**Metabolites in fresh RPMI medium used to culture mouse pancreatic cancer cells**

This is fresh RPMI 1640 medium, a standard formulation for culturing cancer cells, sampled before it met the cells. It served as the starting point for measuring what mouse pancreatic ductal adenocarcinoma cells take up from or release into their medium. Polar metabolites were measured by HILIC LC-MS, with stable-isotope internal standards added during extraction.

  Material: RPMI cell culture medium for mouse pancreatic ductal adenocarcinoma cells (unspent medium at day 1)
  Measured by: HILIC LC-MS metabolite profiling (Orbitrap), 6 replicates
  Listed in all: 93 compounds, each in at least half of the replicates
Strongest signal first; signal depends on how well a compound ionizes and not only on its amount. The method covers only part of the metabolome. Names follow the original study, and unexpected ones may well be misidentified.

  Glutamine
  Arginine
  Isoleucine
  Proline
  Leucine
  Hydroxyproline
  Histidine
  Methionine
  Phenylalanine
  Pyridoxine
  Valine
  Choline
  Ornithine
  Lysine
  Tyrosine
  Threonine
  Nicotinamide
  Pyroglutamic acid
  Asparagine
  Gly-Gly
  2-Aminobutyric acid
  Tryptophan
  Glucose
  Aspartic acid
  Glutamic acid
  Dimethylglycine
  Pantothenic acid
  Homocysteine
  Cystine
  Methionine sulfoxide
  Serine
  GABA
  Biotin
  Urocanic acid
  Glycerophosphocholine
  Betaine
  Citric acid
  myo-Inositol
  Glycine
  Creatine
  Creatinine
  Malic acid
  Citrulline
  CAR 2:0
  Kynurenine
  Alanine
  Lactic acid
  Carnitine
  Folic acid
  Acetylglutamine
  Pipecolic acid
  2-Hydroxyglutaric acid
  Succinic acid
  N6-Acetyllysine
  Riboflavin
  Trimethyllysine
  Cytidine
  3-Methyl-2-oxopentanoic acid
  Hypoxanthine
  Fructose
  Cys-Gly
  Asymmetric dimethylarginine
  2-Oxoglutaric acid
  Phosphocholine
  Pyridoxal
  Indolelactic acid
  Sarcosine
  Glyceric acid
  cis-Aconitic acid
  Pyruvic acid
  beta-Alanine
  2-Oxobutyric acid
  Uric acid
  Itaconic acid
  N-Acetylalanine
  Uracil
  Allantoin
  Fumaric acid
  N-Formylmethionine
  Orotic acid
  Carbamoylaspartic acid
  2-Hydroxybutyric acid
  Mannose
  Sorbitol
  Deoxycytidine
  Xanthine
  3-Methyl-2-oxobutanoic acid
  Ascorbic acid
  3-Hydroxybutyric acid
  3-Hydroxyisobutyric acid
  Taurine
  Dihydroxyacetone phosphate
  Phosphoenolpyruvic acid

The top of the list is dominated by components of the RPMI formulation: glutamine, arginine, branched-chain and other amino acids, hydroxyproline, pyridoxine and choline.